**Homo sapiens RPL8, Large ribosomal subunit protein uL2 (entries 1 to 261 of 1308)**

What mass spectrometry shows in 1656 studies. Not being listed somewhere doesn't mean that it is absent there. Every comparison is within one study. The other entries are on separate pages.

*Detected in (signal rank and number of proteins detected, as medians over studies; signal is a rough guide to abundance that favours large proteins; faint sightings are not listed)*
OV81.2 cells | rank 37 of 7200 (1 study)
rectal cancer | rank 33 of 4000 (1 study)
OV231 cells | rank 45 of 7200 (1 study)
pelvis bone marrow | rank 46 of 5500 (1 study)
trophectoderm-like cells | rank 63 of 8600 (1 study)
melanoma tumor | rank 36 of 2700 (1 study)
PEO1 cells | rank 56 of 6300 (1 study)
imBMEP-A cells | rank 44 of 3500 (1 study)
infected red blood cells (Plasmodium falciparum with Homo sapiens) | rank 35 of 1900 (1 study)
NCI-H23 cells | rank 62 of 5400 (2 studies, 49 to 76)
LS180 cells | rank 89 of 11000 (1 study)
IMR-90 cells | rank 74 of 7500 (1 study)
limbal epithelial stem cells | rank 55 of 4100 (1 study)
HEK293T cells (Homo sapiens with Severe acute respiratory syndrome coronavirus 2) | rank 66 of 5200 (1 study)
H1792 cells | rank 50 of 2900 (1 study)
embryo | rank 33 of 1200 (1 study)
NBL-S cells | rank 60 of 3900 (1 study)
hESC-derived organoids | rank 88 of 7200 (1 study)
exocrine pancreas | rank 82 of 5800 (2 studies, 76 to 87)
SEM cells | rank 100 of 8100 (1 study)
HT-1080 cells | rank 82 of 5000 (5 studies, 40 to 450)
SCC61 cells | rank 67 of 3300 (1 study)
MD55A3 cells | rank 100 of 7700 (1 study)
NLF cells | rank 71 of 3600 (1 study)
SK-MEL-28 cells | rank 100 of 7000 (2 studies, 90 to 110)
lung alveoli | rank 49 of 1700 (1 study)
HEK293A cells | rank 80 of 4400 (1 study)
induced hepatocytes | rank 93 of 5900 (1 study)
hematopoietic stem cells | rank 72 of 3500 (1 study)
QH cells | rank 73 of 3500 (1 study)
liver sinusoidal endothelial cells | rank 100 of 6800 (1 study)
aortic smooth muscle cells | rank 90 of 5300 (1 study)
CD8+ CAR-T cells | rank 100 of 6400 (1 study)
maternal-fetal contact region | rank 46 of 1200 (1 study)
VCaP cells | rank 100 of 6300 (2 studies, 80 to 130)
mature scar | rank 50 of 1400 (1 study)
A431 cells | rank 110 of 6200 (4 studies, 80 to 670)
skin organoid epidermis | rank 120 of 7100 (1 study)
LNCaP AI cells | rank 110 of 6700 (1 study)
A549-ACE2 cells (Homo sapiens with Severe acute respiratory syndrome-related coronavirus) | rank 110 of 5700 (1 study)
skin dermal-epidermal junction | rank 43 of 920 (1 study)
Ramos cells | rank 96 of 4500 (5 studies, 72 to 370)
AC16 cells | rank 120 of 6500 (2 studies, 110 to 120)
PSN1 cells | rank 140 of 8900 (1 study)
SU-DIPGXIII cells | rank 76 of 2600 (1 study)
HMEC-1 cells | rank 86 of 3300 (1 study)
JSQ-3 cells | rank 87 of 3300 (1 study)
low-grade serous ovarian carcinoma cell lines | rank 120 of 5500 (1 study)
H9 embryonic stem cells | rank 110 of 4600 (1 study)
BJ-5ta cells | rank 130 of 6400 (1 study)
hepatic stellate cells | rank 130 of 6400 (1 study)
cultured cancer cells | rank 150 of 8300 (1 study)
BLM cells | rank 140 of 7700 (1 study)
SKM-1 cells | rank 130 of 6000 (1 study)
A2780 cells | rank 130 of 6100 (4 studies, 97 to 340)
143B cells | rank 110 of 4500 (1 study)
SD-1 cells | rank 130 of 5700 (1 study)
LPS141 cells | rank 140 of 6600 (1 study)
metastatic pancreatic ductal adenocarcinoma tumor | rank 140 of 7000 (1 study)
kidney endothelial cells | rank 160 of 8500 (1 study)
HEL cells | rank 130 of 5500 (1 study)
OCI-AML3 cells | rank 110 of 4300 (3 studies, 98 to 160)
EOL-1 cells | rank 130 of 5900 (1 study)
skin tumor | rank 140 of 6500 (1 study)
NCI-H2030 cells | rank 130 of 5600 (2 studies, 120 to 140)
CuFi-5 cells | rank 100 of 3700 (1 study)
CD4+ CAR-T cells | rank 120 of 5100 (1 study)
brain endothelial cells | rank 160 of 8500 (1 study)
KG-1 cells | rank 130 of 6000 (1 study)
SK-MEL-239 cells | rank 120 of 4700 (1 study)
tumor pericytes | rank 130 of 5600 (1 study)
iPSC-derived cardiac cells | rank 140 of 6800 (1 study)
gastric cancer cell lines | rank 150 of 7500 (1 study)
bone marrow mesenchymal stem cells | rank 110 of 4000 (3 studies, 51 to 400)
spleen | rank 100 of 3200 (1 study)
TT cells | rank 160 of 8100 (1 study)
GSC456 glioblastoma stem cells | rank 150 of 7000 (1 study)
CD34+ hematopoietic stem/progenitor cells | rank 150 of 7000 (1 study)
H1299 cells | rank 150 of 7300 (3 studies, 130 to 290)
HAP1 cells | rank 150 of 7000 (12 studies, middle half 120 to 200)
OCI-AML2 cells | rank 130 of 5200 (2 studies, 63 to 200)
ES-2 cells | rank 130 of 4800 (1 study)
ERα-CALUX cells | rank 120 of 4700 (1 study)
vertebra bone marrow | rank 140 of 5400 (1 study)
MM6 cells | rank 140 of 5900 (1 study)
SQ20B cells | rank 100 of 3200 (1 study)
MV4-11 cells | rank 150 of 6300 (6 studies, 93 to 420)
pancreas | rank 110 of 3600 (6 studies, 30 to 200)
LUHMES cells | rank 130 of 4700 (2 studies, 76 to 180)
U-937 cells | rank 130 of 4900 (7 studies, 120 to 380)
SK-MEL-147 cells | rank 170 of 8000 (1 study)
SIG-M5 cells | rank 140 of 5800 (1 study)
enteroids | rank 150 of 6300 (1 study)
olfactory neuroepithelial cells | rank 100 of 2900 (1 study)
MUTZ-3 cells | rank 120 of 4200 (1 study)
epithelial cells | rank 100 of 2900 (1 study)
prostate cancer cells | rank 130 of 4500 (4 studies, 61 to 230)
ChiPS4 cells | rank 120 of 3900 (1 study)
lung microvascular endothelial cells | rank 130 of 4600 (1 study)
iPSC-derived cardioids | rank 130 of 4600 (1 study)
RKO cells | rank 140 of 5200 (9 studies, middle half 80 to 160)
HEL92.1.7 cells | rank 150 of 5800 (1 study)
Merkel cell carcinoma xenograft tumor (Homo sapiens with Mus musculus) | rank 200 of 11000 (1 study)
WM239A cells | rank 170 of 7200 (1 study)
SK-N-BE(2) cells (Homo sapiens with Human alphaherpesvirus 3) | rank 150 of 5600 (1 study)
lung adenocarcinoma cells | rank 150 of 5600 (3 studies, 97 to 390)
brainstem organoids | rank 110 of 3000 (1 study)
SK-N-BE(2) cells | rank 160 of 6600 (2 studies, 150 to 180)
pelvis | rank 150 of 5400 (1 study)
UT-7 cells | rank 160 of 5900 (1 study)
blood outgrowth endothelial cells | rank 190 of 8300 (1 study)
OVCAR-3 cells | rank 180 of 7300 (3 studies, 51 to 250)
PLB-985 cells | rank 160 of 5900 (1 study)
pericytes | rank 170 of 6500 (1 study)
SK-MEL-2 cells | rank 170 of 6600 (1 study)
1321N1 cells | rank 220 of 11000 (1 study)
IGROV1 cells | rank 150 of 5200 (1 study)
RS4;11 cells | rank 160 of 5800 (1 study)
Huh7 cells (Homo sapiens with MERS coronavirus) | rank 170 of 6900 (1 study)
ovarian tumor | rank 180 of 7300 (3 studies, 150 to 360)
H4 cells | rank 150 of 5100 (1 study)
JeKo-1 cells | rank 160 of 5500 (1 study)
medulloblastoma tumor | rank 190 of 8300 (1 study)
microglia | rank 180 of 7200 (1 study)
differentiated neural progenitor cells | rank 170 of 5900 (1 study)
KG-1a cells | rank 170 of 6000 (1 study)
liver endothelial cells | rank 200 of 8400 (1 study)
hTERT-BJ-5ta fibroblasts | rank 100 of 2300 (1 study)
Burkitt lymphoma tumor | rank 150 of 4900 (1 study)
H1944 cells | rank 110 of 2700 (1 study)
RD cells | rank 190 of 7700 (2 studies, 170 to 220)
fibroblasts (Homo sapiens with Human betaherpesvirus 5) | rank 180 of 6900 (1 study)
OE33 cells | rank 150 of 4600 (2 studies, 79 to 220)
lung endothelial cells | rank 200 of 8500 (1 study)
A549 cells (Homo sapiens with Influenza A virus) | rank 190 of 7100 (4 studies, 100 to 210)
colorectal adenoma | rank 160 of 5200 (2 studies, 81 to 240)
bone marrow | rank 140 of 3800 (2 studies)
SK-N-SH cells (Homo sapiens with West Nile virus) | rank 130 of 3200 (1 study)
Expi293F cells | rank 130 of 3400 (1 study)
H460 cells | rank 160 of 4800 (2 studies, 130 to 180)
cultured breast cell line | rank 190 of 6900 (1 study)
HEK293 cells | rank 170 of 5500 (52 studies, middle half 100 to 290)
MEG-01 cells | rank 190 of 7300 (2 studies, 170 to 220)
OCI cells | rank 120 of 2900 (1 study)
hCMEC/D3 cells | rank 170 of 5500 (2 studies, 130 to 200)
SiHa cells (Homo sapiens with Human papillomavirus type 16) | rank 140 of 3900 (1 study)
SKOV3-IP1 cells | rank 180 of 6300 (1 study)
pluripotent stem cells | rank 170 of 5600 (1 study)
VL-17A cells | rank 180 of 6100 (1 study)
prostate cancer organoids | rank 200 of 7100 (1 study)
luminal progenitor cells | rank 180 of 5800 (1 study)
NIH:OVCAR-3 cells | rank 160 of 4900 (1 study)
Calu-3 cells | rank 200 of 7400 (2 studies, 110 to 300)
bronchial epithelial cells | rank 140 of 3700 (3 studies, 110 to 190)
SK-N-SH cells | rank 140 of 3300 (1 study)
lymphoma cell lines | rank 230 of 9100 (1 study)
D283 Med cells | rank 240 of 9600 (1 study)
NCI-H1975 cells | rank 180 of 5500 (2 studies, 170 to 190)
glioma stem cells | rank 200 of 7000 (3 studies, 89 to 300)
PL-21 cells | rank 180 of 5700 (1 study)
gingival fibroblasts (Homo sapiens with Human alphaherpesvirus 1) | rank 180 of 5200 (1 study)
SK-N-BE(2)-C cells | rank 170 of 4700 (1 study)
EGI-1 cells | rank 190 of 5800 (1 study)
SK-N-SH cells (Homo sapiens with Japanese encephalitis virus) | rank 140 of 3200 (1 study)
A431/CCKBR cells | rank 150 of 3500 (1 study)
T-REx-293 cells | rank 210 of 7100 (2 studies, 140 to 270)
DU145 cells | rank 200 of 6200 (2 studies, 170 to 220)
neuroepithelial stem cells | rank 140 of 3200 (1 study)
ME-1 cells | rank 190 of 5800 (1 study)
OCI-AML5 cells | rank 190 of 5900 (1 study)
embryonic stem cells | rank 210 of 7100 (6 studies, 67 to 380)
melanoma | rank 220 of 7300 (3 studies, 66 to 520)
H292 cells | rank 100 of 1700 (1 study)
A549-ACE2 cells | rank 190 of 5700 (3 studies, 120 to 660)
SeAx cells | rank 150 of 3500 (1 study)
MOLM-13 cells | rank 180 of 4800 (4 studies, 120 to 610)
THP-1 cells (Homo sapiens with Semliki Forest virus) | rank 180 of 4900 (1 study)
HMy2.C1R cells | rank 220 of 7700 (1 study)
HCT116 cells | rank 180 of 5100 (34 studies, middle half 160 to 390)
U1 cells (Homo sapiens with Human immunodeficiency virus 1) | rank 210 of 6400 (1 study)
exocrine pancreas parenchyma | rank 130 of 2500 (1 study)
OECM-1 cells | rank 210 of 6700 (1 study)
bone marrow-derived mesenchymal stromal cells | rank 66 of 650 (1 study)
Flp-In 293 cells | rank 230 of 7700 (1 study)
induced pluripotent stem cells | rank 220 of 7000 (20 studies, middle half 86 to 490)
endothelial colony forming cells | rank 240 of 8300 (1 study)
pancreatic cancer cells | rank 200 of 6300 (3 studies, 200 to 210)
colon goblet cells | rank 210 of 6800 (1 study)
urothelial cells (Homo sapiens with BK polyomavirus) | rank 220 of 7500 (1 study)
SCaBER cells | rank 190 of 5400 (1 study)
SET-2 cells | rank 200 of 5900 (1 study)
gastric tumor tissue immune cells | rank 110 of 1600 (1 study)
N/TERT keratinocytes | rank 180 of 4700 (1 study)
pancreatic neuroendocrine neoplasm | rank 220 of 7000 (1 study)
COR-L24 cells | rank 240 of 8500 (1 study)
pheochromocytoma cells | rank 160 of 3600 (1 study)
SH-SY5Y cells | rank 220 of 7100 (16 studies, middle half 130 to 450)
T cells | rank 160 of 3700 (7 studies, 69 to 1100)
bronchial epithelial cells (Homo sapiens with Severe acute respiratory syndrome coronavirus 2) | rank 190 of 5400 (1 study)
MCF10A cells | rank 160 of 3400 (11 studies, middle half 130 to 210)
ovarian carcinoma | rank 180 of 4400 (1 study)
skull bone marrow | rank 180 of 4300 (1 study)
hTERT RPE-1 cells | rank 220 of 7100 (3 studies, 150 to 790)
Kasumi-1 cells | rank 180 of 4500 (3 studies, 140 to 1100)
stem cell-derived islets | rank 180 of 4700 (1 study)
A549-ACE2 cells (Homo sapiens with Severe acute respiratory syndrome coronavirus 2) | rank 200 of 5700 (3 studies, 110 to 700)
urothelial cells | rank 230 of 7500 (1 study)
ML-2 cells | rank 200 of 5800 (1 study)
JHOC-5 cells | rank 220 of 6900 (2 studies, 170 to 270)
naive B cells | rank 150 of 3300 (2 studies, 77 to 230)
HEK293T cells (Homo sapiens with Human immunodeficiency virus 2) | rank 77 of 820 (1 study)
skin fibroblasts | rank 170 of 3900 (10 studies, middle half 120 to 350)
KM12C cells | rank 220 of 6800 (1 study)
U251 cells | rank 200 of 5400 (3 studies, 150 to 290)
WM-266-4 cells | rank 130 of 2500 (1 study)
SW480 cells | rank 220 of 6500 (9 studies, middle half 170 to 290)
aortic endothelial cells | rank 210 of 6100 (2 studies, 200 to 220)
OVSAHO cells | rank 190 of 5000 (1 study)
HEK293T cells (Homo sapiens with Human immunodeficiency virus 1) | rank 77 of 800 (1 study)
mobilized peripheral blood CD34+ cells | rank 250 of 8300 (1 study)
Jurkat cells | rank 190 of 5000 (20 studies, middle half 130 to 320)
Ishikawa cells | rank 200 of 5400 (2 studies, 180 to 230)
choroid plexus organoids | rank 220 of 6300 (1 study)
NT2-D1 cells | rank 190 of 4800 (1 study)
pancreatic islets | rank 190 of 4700 (3 studies, 130 to 340)
H1975 cells | rank 150 of 3000 (1 study)
leukemic stem/progenitor cells | rank 240 of 7800 (1 study)
NCI-H1650 cells | rank 160 of 3300 (1 study)
A375 cells | rank 210 of 5600 (16 studies, middle half 130 to 280)
endometrial organoids | rank 90 of 1100 (1 study)
H4 neuroglioma cells | rank 160 of 3500 (1 study)
intermediate monocytes | rank 180 of 4100 (1 study)
iPSC-derived astrocytes | rank 230 of 6800 (4 studies, 140 to 620)
DLD-1 cells | rank 180 of 3800 (9 studies, middle half 170 to 200)
umbilical vein endothelial cells | rank 180 of 4100 (6 studies, 130 to 300)
A549 cells (Homo sapiens with Influenza B virus) | rank 210 of 5300 (1 study)
HCCLM3 cells | rank 220 of 5800 (1 study)
MIA PaCa-2 cells | rank 210 of 5100 (13 studies, middle half 170 to 360)
293T cells (Homo sapiens with Severe acute respiratory syndrome coronavirus 2) | rank 250 of 7600 (1 study)
CD34+ bone marrow cells | rank 190 of 4100 (1 study)
transplanted colon organoids | rank 200 of 4700 (1 study)
BE(2)-C cells | rank 220 of 5400 (2 studies, 99 to 340)
ACHN cells | rank 170 of 3400 (1 study)
HFF-1 cells (Homo sapiens with Monkeypox virus) | rank 160 of 3000 (1 study)
Mono-Mac-6 cells | rank 230 of 6000 (1 study)
Huh7 cells (Homo sapiens with Zika virus) | rank 130 of 1800 (1 study)
AML blasts | rank 230 of 5800 (2 studies, 180 to 270)
induced neurons | rank 230 of 5900 (5 studies, 120 to 1000)
DAOY cells | rank 230 of 5900 (2 studies, 100 to 360)
KM12SM cells | rank 240 of 6700 (1 study)
U-87 MG cells | rank 220 of 5200 (4 studies, 99 to 410)
Huh7 xenograft tumor (Homo sapiens with Mus musculus) | rank 200 of 4400 (1 study)
22Rv1 cells | rank 220 of 5100 (9 studies, middle half 130 to 330)
293T cells | rank 220 of 5400 (2 studies, 200 to 240)
naive T cells | rank 220 of 5400 (1 study)
cardiac endothelial cells | rank 280 of 8400 (1 study)
QBI-293 cells | rank 250 of 7000 (1 study)
iPSC-derived myoblasts | rank 230 of 5700 (1 study)
K562 cells | rank 240 of 5900 (24 studies, middle half 120 to 440)
pancreatic stellate cells | rank 160 of 2600 (2 studies, 140 to 180)
C-28/I2 cells | rank 190 of 3800 (1 study)